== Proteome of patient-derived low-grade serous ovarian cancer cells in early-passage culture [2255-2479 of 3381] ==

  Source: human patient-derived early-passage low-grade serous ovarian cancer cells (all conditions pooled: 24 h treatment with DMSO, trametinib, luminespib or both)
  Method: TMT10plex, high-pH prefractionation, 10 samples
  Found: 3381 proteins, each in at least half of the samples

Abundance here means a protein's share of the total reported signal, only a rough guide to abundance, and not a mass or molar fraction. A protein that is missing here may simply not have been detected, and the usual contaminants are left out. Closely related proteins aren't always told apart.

gene	name	amount (ppm)
APOBEC3C	DNA dC->dU-editing enzyme APOBEC-3C	30
LMBRD2	G-protein coupled receptor-associated protein LMBRD2	30
TOR1AIP1	Torsin-1A-interacting protein 1	30
HMGB2	High mobility group protein B2	30
PATJ	InaD-like protein	29
HLTF	Helicase-like transcription factor	29
MARCHF5	E3 ubiquitin-protein ligase MARCHF5	29
MT-ND5	NADH-ubiquinone oxidoreductase chain 5	29
COPS7B	COP9 signalosome complex subunit 7b	29
ATP11A	Phospholipid-transporting ATPase IH	29
ERMP1	Endoplasmic reticulum metallopeptidase 1	29
EEF1E1	Eukaryotic translation elongation factor 1 epsilon-1	29
ARF1	ADP-ribosylation factor 1	29
INTS5	Integrator complex subunit 5	29
IFIT5	Interferon-induced protein with tetratricopeptide repeats 5	29
AKAP17A	A-kinase anchor protein 17A	29
BRAT1	Integrator complex assembly factor BRAT1	29
CHID1	Chitinase domain-containing protein 1	29
ARMC10	Armadillo repeat-containing protein 10	29
ASF1B	Histone chaperone ASF1B	29
METTL3	N(6)-adenosine-methyltransferase catalytic subunit METTL3	29
NACC1	Nucleus accumbens-associated protein 1	29
MYO5C	Unconventional myosin-Vc	29
DIS3L2	DIS3-like exonuclease 2	29
RPS14	Small ribosomal subunit protein uS11	29
KIF16B	Kinesin-like protein KIF16B	29
PRRC2C	Protein PRRC2C	29
NIPSNAP3A	Protein NipSnap homolog 3A	28
RBBP5	Retinoblastoma-binding protein 5	28
KIF1B	Kinesin-like protein KIF1B	28
NBAS	NBAS subunit of NRZ tethering complex	28
PARG	Poly(ADP-ribose) glycohydrolase	28
TSFM	Elongation factor Ts, mitochondrial	28
VPS26C	Vacuolar protein sorting-associated protein 26C	28
SLC38A2	Sodium-coupled neutral amino acid symporter 2	28
ALDH3A2	Aldehyde dehydrogenase family 3 member A2	28
TRAPPC4	Trafficking protein particle complex subunit 4	28
HDAC7	Histone deacetylase 7	28
DOCK1	Dedicator of cytokinesis protein 1	28
BLTP3A	Bridge-like lipid transfer protein family member 3A	28
CAPN7	Calpain-7	28
MAD1L1	Mitotic spindle assembly checkpoint protein MAD1	28
DYNC1LI2	Cytoplasmic dynein 1 light intermediate chain 2	28
VPS52	Vacuolar protein sorting-associated protein 52 homolog	28
MRPS22	Small ribosomal subunit protein mS22	28
PCK2	Phosphoenolpyruvate carboxykinase [GTP], mitochondrial	28
PTPRJ	Receptor-type tyrosine-protein phosphatase eta	28
MINPP1	Multiple inositol polyphosphate phosphatase 1	27
RPAP1	RNA polymerase II-associated protein 1	27
MCM3AP	Germinal-center associated nuclear protein	27
PALS1	Protein PALS1	27
ATP2B4	Plasma membrane calcium-transporting ATPase 4	27
LYAR	Cell growth-regulating nucleolar protein	27
SEL1L3	Protein sel-1 homolog 3	27
DENND3	DENN domain-containing protein 3	27
RHBDF2	Inactive rhomboid protein 2	27
YES1	Tyrosine-protein kinase Yes	27
CLCN7	H(+)/Cl(-) exchange transporter 7	27
ZWILCH	Protein zwilch homolog	27
BICD2	Protein bicaudal D homolog 2	27
SIL1	Nucleotide exchange factor SIL1	27
MYD88	Myeloid differentiation primary response protein MyD88	27
RMC1	Regulator of MON1-CCZ1 complex	27
AAAS	Aladin	27
CEMIP2	Cell surface hyaluronidase CEMIP2	27
BCAP29	B-cell receptor-associated protein 29	27
ELP4	Elongator complex protein 4	27
ACADSB	Short/branched chain specific acyl-CoA dehydrogenase, mitochondrial	27
LRRC8E	Volume-regulated anion channel subunit LRRC8E	27
PRORP	Mitochondrial ribonuclease P catalytic subunit	27
ARAP1	Arf-GAP with Rho-GAP domain, ANK repeat and PH domain-containing protein 1	27
LENG8	Leukocyte receptor cluster member 8	27
REPS1	RalBP1-associated Eps domain-containing protein 1	27
ABHD14B	Putative protein-lysine deacylase ABHD14B	27
TFIP11	Tuftelin-interacting protein 11	26
WASL	Actin nucleation-promoting factor WASL	26
INPP4B	Inositol polyphosphate 4-phosphatase type II	26
SLC25A32	Solute carrier family 25 member 32	26
POLR1F	DNA-directed RNA polymerase I subunit RPA43	26
TYMS	Thymidylate synthase	26
EEF1AKMT4/EEF1AKMT4-ECE2	EEF1A lysine methyltransferase 4	26
RALGAPA2	Ral GTPase-activating protein subunit alpha-2	26
B4GALT1	Beta-1,4-galactosyltransferase 1	26
CASTOR2	Cytosolic arginine sensor for mTORC1 subunit 2	26
GRIPAP1	GRIP1-associated protein 1	26
MAP3K20	Mitogen-activated protein kinase kinase kinase 20	26
PDLIM7	PDZ and LIM domain protein 7	26
LEMD2	LEM domain-containing protein 2	26
CMPK1	UMP-CMP kinase	26
PLGRKT	Plasminogen receptor (KT)	26
MAP3K4	Mitogen-activated protein kinase kinase kinase 4	26
EPHB2	Ephrin type-B receptor 2	26
VRK1	Serine/threonine-protein kinase VRK1	26
EVPL	Envoplakin	26
GTPBP8	GTP-binding protein 8	26
ACADS	Short-chain specific acyl-CoA dehydrogenase, mitochondrial	26
EIF5	Eukaryotic translation initiation factor 5	26
CASP6	Caspase-6	26
TACSTD2	Tumor-associated calcium signal transducer 2	26
GALNT1	Polypeptide N-acetylgalactosaminyltransferase 1	26
PPIL1	Peptidyl-prolyl cis-trans isomerase-like 1	26
TP53RK	EKC/KEOPS complex subunit TP53RK	26
GOLGA3	Golgin subfamily A member 3	26
FMR1	Fragile X messenger ribonucleoprotein 1	26
SPRYD4	SPRY domain-containing protein 4	26
DCTN4	Dynactin subunit 4	26
GOLPH3	Golgi phosphoprotein 3	25
ETFA	Electron transfer flavoprotein subunit alpha, mitochondrial	25
OS9	Protein OS-9	25
SMARCC2	SWI/SNF complex subunit SMARCC2	25
RBM3	RNA-binding protein 3	25
PTPN9	Tyrosine-protein phosphatase non-receptor type 9	25
TIMM17B	Mitochondrial import inner membrane translocase subunit Tim17-B	25
NOB1	RNA-binding protein NOB1	25
USP19	Ubiquitin carboxyl-terminal hydrolase 19	25
PRPF4	U4/U6 small nuclear ribonucleoprotein Prp4	25
RANBP6	Ran-binding protein 6	25
ALG1	Chitobiosyldiphosphodolichol beta-mannosyltransferase	25
DENND2D	DENN domain-containing protein 2D	25
KIF2A	Kinesin-like protein KIF2A	25
RPS15	Small ribosomal subunit protein uS19	25
RANBP3	Ran-binding protein 3	25
TRIM5	Tripartite motif-containing protein 5	25
NCSTN	Nicastrin	25
SIGMAR1	Sigma non-opioid intracellular receptor 1	25
TIMELESS	Protein timeless homolog	25
LY75	Lymphocyte antigen 75	25
INTS14	Integrator complex subunit 14	25
IDH3A	Isocitrate dehydrogenase [NAD] subunit alpha, mitochondrial	25
DHODH	Dihydroorotate dehydrogenase (quinone), mitochondrial	25
THUMPD3	tRNA (guanine(6)-N(2))-methyltransferase THUMP3	25
THBS1	Thrombospondin-1	25
DENND4C	DENN domain-containing protein 4C	25
NEPRO	Nucleolus and neural progenitor protein	25
GNS	N-acetylglucosamine-6-sulfatase	25
EPHB4/EPHB3	Ephrin type-B receptor 4	25
IDH3G	Isocitrate dehydrogenase [NAD] subunit gamma, mitochondrial	25
PAPSS2	Bifunctional 3'-phosphoadenosine 5'-phosphosulfate synthase 2	25
NIPBL	Nipped-B-like protein	24
DHRS3	Short-chain dehydrogenase/reductase 3	24
UTP25	U3 small nucleolar RNA-associated protein 25 homolog	24
RNF31	E3 ubiquitin-protein ligase RNF31	24
TUBGCP6	Gamma-tubulin complex component 6	24
CTU1	Cytoplasmic tRNA 2-thiolation protein 1	24
NME1	Nucleoside diphosphate kinase A	24
EPS15L1	Epidermal growth factor receptor substrate 15-like 1	24
TIMM23/TIMM23B	Mitochondrial import inner membrane translocase subunit Tim23	24
MED12	Mediator of RNA polymerase II transcription subunit 12	24
ZMYM4	Zinc finger MYM-type protein 4	24
TRAPPC9	Trafficking protein particle complex subunit 9	24
PBRM1	Protein polybromo-1	24
MEAK7	MTOR-associated protein MEAK7	24
MPDZ	Multiple PDZ domain protein	24
LRRC41	Leucine-rich repeat-containing protein 41	24
ACOT11	Acyl-coenzyme A thioesterase 11	24
SFXN3	Sideroflexin-3	24
ITGAV	Integrin alpha-V	24
RETSAT	All-trans-retinol 13,14-reductase	24
PPP1R13L	RelA-associated inhibitor	23
NAA16	N-alpha-acetyltransferase 16, NatA auxiliary subunit	23
RASAL1	RasGAP-activating-like protein 1	23
IVD	Isovaleryl-CoA dehydrogenase, mitochondrial	23
CTBP1	C-terminal-binding protein 1	23
AZGP1	Zinc-alpha-2-glycoprotein	23
CUL4B	Cullin-4B	23
EPB41	Protein 4.1	23
PRKD2	Serine/threonine-protein kinase D2	23
ANAPC2	Anaphase-promoting complex subunit 2	23
HMCES	Abasic site processing protein HMCES	23
NARS2	Asparaginyl-tRNA synthetase	23
TMTC3	Protein O-mannosyl-transferase TMTC3	23
CHURC1	Protein Churchill	23
TK1	Thymidine kinase, cytosolic	23
RINT1	RAD50-interacting protein 1	23
USP3	Ubiquitin carboxyl-terminal hydrolase 3	23
MAN1A2	Mannosyl-oligosaccharide 1,2-alpha-mannosidase IB	23
APLP2	Amyloid beta precursor like protein 2	23
NSD3	Histone-lysine N-methyltransferase NSD3	23
CDK5	Cyclin-dependent kinase 5	23
TSEN2	tRNA-splicing endonuclease subunit Sen2	22
NACC2	Nucleus accumbens-associated protein 2	22
SCARB2	Lysosome membrane protein 2	22
TRMT10C	tRNA methyltransferase 10 homolog C	22
PDCD6	Programmed cell death protein 6	22
CDAN1	Codanin-1	22
GPC1	Glypican-1	22
LPCAT4	Lysophospholipid acyltransferase LPCAT4	22
RPS6KA5	Ribosomal protein S6 kinase alpha-5	22
PARN	Poly(A)-specific ribonuclease PARN	22
SELENOO	Protein adenylyltransferase SelO, mitochondrial	22
GTF3C4	General transcription factor 3C polypeptide 4	22
MYO5A	Unconventional myosin-Va	22
ALG2	Alpha-1,3/1,6-mannosyltransferase ALG2	22
FBXL2/FBXL20	F-box/LRR-repeat protein 2	22
TLE1/TLE4	Transducin-like enhancer protein 1	22
ELMO2	Engulfment and cell motility protein 2	22
SHOC2	Leucine-rich repeat protein SHOC-2	22
GID8	Glucose-induced degradation protein 8 homolog	22
ZFR	Zinc finger RNA-binding protein	22
RAPH1	Ras-associated and pleckstrin homology domains-containing protein 1	22
PSME3	Proteasome activator complex subunit 3	22
TXNDC17	Thioredoxin domain-containing protein 17	22
EFHD2	EF-hand domain-containing protein D2	22
HERC2	E3 ubiquitin-protein ligase HERC2	22
DNAAF10	Dynein axonemal assembly factor 10	22
TOP3B	DNA topoisomerase 3-beta-1	22
ORC5	Origin recognition complex subunit 5	22
VPS39	Vam6/Vps39-like protein	22
MPHOSPH8	M-phase phosphoprotein 8	21
DNAJC8	DnaJ homolog subfamily C member 8	21
DHFR	Dihydrofolate reductase	21
RARS2	Probable arginine--tRNA ligase, mitochondrial	21
FAM111A	Serine protease FAM111A	21
ADCY6/ADCY5	Adenylate cyclase type 6	21
ARHGEF28	Rho guanine nucleotide exchange factor 28	21
EHMT2	Histone-lysine N-methyltransferase EHMT2	21
FAM210A	Protein FAM210A	21
UCKL1	Uridine-cytidine kinase-like 1	21
DOP1B	Protein DOP1B	21
GPAT4	Glycerol-3-phosphate acyltransferase 4	21
ANGEL2	Protein angel homolog 2	21
DAD1	Dolichyl-diphosphooligosaccharide--protein glycosyltransferase subunit DAD1	21
UQCR10	Cytochrome b-c1 complex subunit 9	21
ZFYVE21	Zinc finger FYVE domain-containing protein 21	21
NAP1L4	Nucleosome assembly protein 1-like 4	21